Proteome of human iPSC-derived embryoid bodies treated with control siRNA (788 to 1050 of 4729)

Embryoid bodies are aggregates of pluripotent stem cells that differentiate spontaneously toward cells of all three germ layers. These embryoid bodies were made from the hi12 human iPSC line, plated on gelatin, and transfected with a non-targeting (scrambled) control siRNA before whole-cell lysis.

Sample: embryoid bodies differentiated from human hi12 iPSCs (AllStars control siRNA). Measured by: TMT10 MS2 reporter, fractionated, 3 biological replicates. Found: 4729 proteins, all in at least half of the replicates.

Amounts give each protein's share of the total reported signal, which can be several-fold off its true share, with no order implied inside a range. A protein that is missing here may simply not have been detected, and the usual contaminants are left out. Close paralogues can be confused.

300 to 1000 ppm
- Alpha-aminoadipic semialdehyde synthase, mitochondrial (AASS)
- Delta-1-pyrroline-5-carboxylate synthase (ALDH18A1)
- THO complex subunit 4 (ALYREF)
- AP-3 complex subunit delta-1 (AP3D1)
- AT-rich interactive domain-containing protein 1A (ARID1A)
- eIF5-mimic protein 1 (BZW2)
- Calpain-1 catalytic subunit (CAPN1)
- Cysteine--tRNA ligase, cytoplasmic (CARS1)
- Anamorsin (CIAPIN1)
- COP9 signalosome complex subunit 2 (COPS2)
- Dolichyl-diphosphooligosaccharide--protein glycosyltransferase 48 kDa subunit (DDOST)
- Dihydrolipoyllysine-residue acetyltransferase component of pyruvate dehydrogenase complex, mitochondrial (DLAT)
- DnaJ homolog subfamily A member 2 (DNAJA2)
- DnaJ homolog subfamily C member 7 (DNAJC7)
- Developmentally-regulated GTP-binding protein 1 (DRG1)
- Eukaryotic initiation factor 4A-III (EIF4A3)
- Protein enabled homolog (ENAH)
- S-formylglutathione hydrolase (ESD)
- Fibulin-1 (FBLN1)
- Farnesyl pyrophosphate synthase (FDPS)
- Glucose-6-phosphate 1-dehydrogenase (G6PD)
- Glutathione S-transferase omega-1 (GSTO1)
- Histone H1.3 (H1-3)
- 3-hydroxyacyl-CoA dehydrogenase type-2 (HSD17B10)
- Insulin-degrading enzyme (IDE)
- Putative RNA-binding protein Luc7-like 2 (LUC7L2)
- Alpha-soluble NSF attachment protein (NAPA)
- Nck-associated protein 1 (NCKAP1)
- BOS complex subunit NOMO2 (NOMO2/NOMO3)
- Nardilysin (NRDC)
- Prolyl 4-hydroxylase subunit alpha-2 (P4HA2)
- 1-phosphatidylinositol 4,5-bisphosphate phosphodiesterase gamma-1 (PLCG1)
- Protein phosphatase 1G (PPM1G)
- Protein phosphatase 1 regulatory subunit 12A (PPP1R12A)
- Peroxiredoxin-4 (PRDX4)
- Pre-mRNA-processing factor 6 (PRPF6)
- Proteasome subunit beta type-7 (PSMB7)
- Glycogen phosphorylase, brain form (PYGB)
- Ras-related protein Rab-14 (RAB14)
- RNA-binding protein Raly (RALY)
- Histone-binding protein RBBP7 (RBBP7)
- Telomere-associated protein RIF1 (RIF1)
- Replication protein A 70 kDa DNA-binding subunit (RPA1)
- Small ribosomal subunit protein eS21 (RPS21)
- Reticulon-4 (RTN4)
- Serine--tRNA ligase, cytoplasmic (SARS1)
- Ribosome maturation protein SBDS (SBDS)
- Endophilin-A2 (SH3GL1)
- Spectrin beta chain, non-erythrocytic 2 (SPTBN2)
- Signal recognition particle 14 kDa protein (SRP14)
- Signal recognition particle subunit SRP68 (SRP68)
- Cohesin subunit SA-2 (STAG2)
- Succinate--CoA ligase [ADP-forming] subunit beta, mitochondrial (SUCLA2)
- Ubiquitin-conjugating enzyme E2 variant 2 (UBE2V2)
- Ubiquitin carboxyl-terminal hydrolase 10 (USP10)
- Exportin-7 (XPO7)

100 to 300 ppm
- 3-ketoacyl-CoA thiolase, mitochondrial (ACAA2)
- Very long-chain specific acyl-CoA dehydrogenase, mitochondrial (ACADVL)
- Cytosolic acyl coenzyme A thioester hydrolase (ACOT7)
- Fatty acid CoA ligase Acsl3 (ACSL3)
- Actin-like protein 6A (ACTL6A)
- Alpha-centractin (ACTR1A)
- Activity-dependent neuroprotector homeobox protein (ADNP)
- Mitochondrial inner membrane m-AAA protease component AFG3L2 (AFG3L2)
- Alkyldihydroxyacetonephosphate synthase, peroxisomal (AGPS)
- Adenylate kinase 2, mitochondrial (AK2)
- Methylmalonate-semialdehyde/malonate-semialdehyde dehydrogenase [acylating], mitochondrial (ALDH6A1)
- Alkaline phosphatase, tissue-nonspecific isozyme (ALPL)
- Annexin A11 (ANXA11)
- Annexin A7 (ANXA7)
- AP-1 complex subunit gamma-1 (AP1G1)
- Rho GDP-dissociation inhibitor 1 (ARHGDIA)
- AT-rich interactive domain-containing protein 3A (ARID3A)
- Activating signal cointegrator 1 complex subunit 3 (ASCC3)
- Plasma membrane calcium-transporting ATPase 4 (ATP2B4)
- ATP synthase peripheral stalk subunit b, mitochondrial (ATP5PB)
- Ataxin-10 (ATXN10)
- Bcl-2-associated transcription factor 1 (BCLAF1)
- Carbonic anhydrase 2 (CA2)
- Calpain-2 catalytic subunit (CAPN2)
- Cell division control protein 42 homolog (CDC42)
- Cell division cycle 5-like protein (CDC5L)
- Cadherin-1 (CDH1)
- Protein CDV3 homolog (CDV3)
- Centrosomal protein of 170 kDa (CEP170)
- Cingulin (CGN)
- Cingulin-like protein 1 (CGNL1)
- MICOS complex subunit MIC19 (CHCHD3)
- Charged multivesicular body protein 5 (CHMP5)
- Calponin-1 (CNN1)
- Copine-3 (CPNE3)
- Cleavage and polyadenylation specificity factor subunit 3 (CPSF3)
- Crk-like protein (CRKL)
- Cartilage-associated protein (CRTAP)
- Casein kinase II subunit alpha (CSNK2A1/CSNK2A3)
- RNA polymerase-associated protein CTR9 homolog (CTR9)
- Dipeptidyl peptidase 1 (CTSC)
- Cullin-4B (CUL4B)
- NADH-cytochrome b5 reductase 3 (CYB5R3)
- Cytoplasmic FMR1-interacting protein 1 (CYFIP1)
- Dynactin subunit 2 (DCTN2)
- Probable ATP-dependent RNA helicase DDX23 (DDX23)
- Probable ATP-dependent RNA helicase DDX6 (DDX6)
- Delta(24)-sterol reductase (DHCR24)
- Exosome complex exonuclease RRP44 (DIS3)
- H/ACA ribonucleoprotein complex subunit DKC1 (DKC1)
- DnaJ homolog subfamily B member 1 (DNAJB1)
- Dipeptidyl peptidase 3 (DPP3)
- EH domain-containing protein 1 (EHD1)
- Eukaryotic translation initiation factor 1A, X-chromosomal (EIF1AX)
- Eukaryotic translation initiation factor 3 subunit F (EIF3F)
- Eukaryotic initiation factor 4A-II (EIF4A2)
- Eukaryotic translation initiation factor 4H (EIF4H)
- Endoplasmic reticulum resident protein 44 (ERP44)
- Electron transfer flavoprotein subunit beta (ETFB)
- Fanconi anemia group I protein (FANCI)
- Phenylalanine--tRNA ligase alpha subunit (FARSA)
- rRNA 2'-O-methyltransferase fibrillarin (FBL)
- Squalene synthase (FDFT1)
- FRAS1-related extracellular matrix protein 2 (FREM2)
- Polypeptide N-acetylgalactosaminyltransferase 2 (GALNT2)
- Rab GDP dissociation inhibitor alpha (GDI1)
- Elongation factor G, mitochondrial (GFM1)
- Glutamine--fructose-6-phosphate aminotransferase [isomerizing] 2 (GFPT2)
- Gamma-glutamylcyclotransferase (GGCT)
- Glutaminase kidney isoform, mitochondrial (GLS)
- Glucosamine-6-phosphate deaminase 1 (GNPDA1)
- Golgin subfamily B member 1 (GOLGB1)
- General transcription factor IIF subunit 2 (GTF2F2)
- Histone H1.1 (H1-1)
- Histone H1.10 (H1-10)
- Histone H2B type 2-E (H2BC21/H2BC3/H2BC17/…)
- Hydroxyacyl-coenzyme A dehydrogenase, mitochondrial (HADH)
- Histone acetyltransferase type B catalytic subunit (HAT1)
- Lymphoid-specific helicase (HELLS)
- Beta-hexosaminidase subunit beta (HEXB)
- Non-histone chromosomal protein HMG-14 (HMGN1)
- Very-long-chain 3-oxoacyl-CoA reductase (HSD17B12)
- Heat shock-related 70 kDa protein 2 (HSPA2)
- Heat shock protein beta-1 (HSPB1)
- 17S U2 SnRNP complex component HTATSF1 (HTATSF1)
- Insulin-like growth factor 2 mRNA-binding protein 2 (IGF2BP2)
- Ras GTPase-activating-like protein IQGAP2 (IQGAP2)
- Jupiter microtubule associated homolog 2 (JPT2)
- Lysine-specific histone demethylase 1A (KDM1A)
- Importin subunit alpha-7 (KPNA6)
- Delta(14)-sterol reductase LBR (LBR)
- Mitochondrial proton/calcium exchanger protein (LETM1)
- DNA ligase 1 (LIG1)
- Vesicular integral-membrane protein VIP36 (LMAN2)
- Leucine-rich repeat-containing protein 40 (LRRC40)
- Lumican (LUM)
- Protein mago nashi homolog 2 (MAGOHB)
- Malectin (MLEC)
- Large ribosomal subunit protein uL11m (MRPL11)
- mRNA turnover protein 4 homolog (MRTO4)
- S-methyl-5'-thioadenosine phosphorylase (MTAP)
- Monofunctional C1-tetrahydrofolate synthase, mitochondrial (MTHFD1L)
- Myb-binding protein 1A (MYBBP1A)
- Myosin light chain 4 (MYL4)
- Unconventional myosin-VI (MYO6)
- Nascent polypeptide-associated complex subunit alpha (NACA)
- Neural cell adhesion molecule 1 (NCAM1)
- Condensin complex subunit 2 (NCAPH)
- Neurolysin, mitochondrial (NLN)
- NAD(P) transhydrogenase, mitochondrial (NNT)
- Sterol-4-alpha-carboxylate 3-dehydrogenase, decarboxylating (NSDHL)
- ADP-sugar pyrophosphatase (NUDT5)
- Nuclear pore complex protein Nup153 (NUP153)
- Nuclear pore complex protein Nup50 (NUP50)
- Nuclear transport factor 2 (NUTF2)
- Prolyl 3-hydroxylase 1 (P3H1)
- Serine/threonine-protein kinase PAK 2 (PAK2)
- Protein polybromo-1 (PBRM1)
- Poly(rC)-binding protein 2 (PCBP2)
- Prenylcysteine oxidase 1 (PCYOX1)
- PDZ and LIM domain protein 5 (PDLIM5)
- PDZ and LIM domain protein 7 (PDLIM7)
- ATP-dependent 6-phosphofructokinase, liver type (PFKL)
- Membrane-associated progesterone receptor component 1 (PGRMC1)
- Serine/threonine-protein kinase N2 (PKN2)
- Purine nucleoside phosphorylase (PNP)
- DNA polymerase delta catalytic subunit (POLD1)
- DNA-directed RNA polymerase II subunit RPB1 (POLR2A)
- DNA-directed RNA polymerase II subunit RPB2 (POLR2B)
- Serine/threonine-protein phosphatase 2A 56 kDa regulatory subunit delta isoform (PPP2R5D)
- Serine/threonine-protein phosphatase 5 (PPP5C)
- Peroxiredoxin-5, mitochondrial (PRDX5)
- Proteasome subunit alpha type-2 (PSMA2)
- Proteasome subunit beta type-1 (PSMB1)
- 26S proteasome non-ATPase regulatory subunit 4 (PSMD4)
- Proteasome activator complex subunit 1 (PSME1)
- Tyrosine-protein phosphatase non-receptor type 1 (PTPN1)
- Ras-related protein Rab-2A (RAB2A)
- Rab3 GTPase-activating protein non-catalytic subunit (RAB3GAP2)
- Ras-related protein Rab-6A (RAB6A/RAB6B)
- Double-strand-break repair protein rad21 homolog (RAD21)
- Ras-related protein Rap-1b (RAP1B/RAP1BL)
- RNA-binding protein 39 (RBM39)
- RNA-binding protein 4 (RBM4)
- Regulator of chromosome condensation (RCC1)
- Reticulocalbin-2 (RCN2)
- Replication factor C subunit 2 (RFC2)
- Rho-related GTP-binding protein RhoC (RHOC)
- RNA-binding protein RO60 (RO60)
- RNA polymerase II-associated protein 3 (RPAP3)
- Large ribosomal subunit protein eL19 (RPL19)
- Large ribosomal subunit protein uL15 (RPL27A)
- Large ribosomal subunit protein eL36 (RPL36)
- Large ribosomal subunit protein eL42 (RPL36A)
- Small ribosomal subunit protein uS19 (RPS15)
- Small ribosomal subunit protein uS10 (RPS20)
- Small ribosomal subunit protein uS12 (RPS23)
- Small ribosomal subunit protein eS25 (RPS25)
- Ribosomal RNA processing protein 1 homolog B (RRP1B)
- RNA polymerase-associated protein RTF1 homolog (RTF1)
- Protein S100-A13 (S100A13)
- Sal-like protein 4 (SALL4)
- Sec1 family domain-containing protein 1 (SCFD1)
- Sterol carrier protein 2 (SCP2)
- Secernin-1 (SCRN1)
- Protein SEC13 homolog (SEC13)
- Protein transport protein Sec23A (SEC23A)
- SEC23-interacting protein (SEC23IP)
- Protein transport protein Sec24C (SEC24C)
- Protein transport protein Sec24D (SEC24D)
- Translocation protein SEC63 homolog (SEC63)
- Splicing factor 1 (SF1)
- SH3 and PX domain-containing protein 2B (SH3PXD2B)
- U2 small nuclear ribonucleoprotein A' (SNRPA1)
- SNW domain-containing protein 1 (SNW1)
- Sorting nexin-1 (SNX1)
- Sorting nexin-6 (SNX6)
- SPATS2-like protein (SPATS2L)
- Proto-oncogene tyrosine-protein kinase Src (SRC)
- Signal recognition particle 9 kDa protein (SRP9)
- Signal recognition particle receptor subunit alpha (SRPRA)
- Signal recognition particle receptor subunit beta (SRPRB)
- Single-stranded DNA-binding protein, mitochondrial (SSBP1)
- Serine/threonine-protein kinase 24 (STK24)
- Activated RNA polymerase II transcriptional coactivator p15 (SUB1)
- Switch-associated protein 70 (SWAP70)
- Transcription elongation factor A protein 1 (TCEA1)
- THUMP domain-containing protein 1 (THUMPD1)
- TIP41-like protein (TIPRL)
- Transmembrane 9 superfamily member 3 (TM9SF3)
- Transmembrane emp24 domain-containing protein 9 (TMED9)
- Tropomodulin-3 (TMOD3)
- TP53-binding protein 1 (TP53BP1)
- Transformer-2 protein homolog beta (TRA2B)
- E3 ubiquitin-protein ligase TRIM71 (TRIM71)
- tRNA methyltransferase 10 homolog C (TRMT10C)
- Thioredoxin domain-containing protein 12 (TXNDC12)
- Thioredoxin reductase 1, cytoplasmic (TXNRD1)
- NEDD8-conjugating enzyme Ubc12 (UBE2M)
- Cytochrome b-c1 complex subunit 1, mitochondrial (UQCRC1)
- Small subunit processome component 20 homolog (UTP20)
- Vacuolar protein sorting-associated protein 4A (VPS4A)
- Synaptobrevin homolog YKT6 (YKT6)
- YTH domain-containing family protein 2 (YTHDF2)
- Zinc finger CCCH domain-containing protein 15 (ZC3H15)
- Zinc finger CCCH-type antiviral protein 1 (ZC3HAV1)
- Zyxin (ZYX)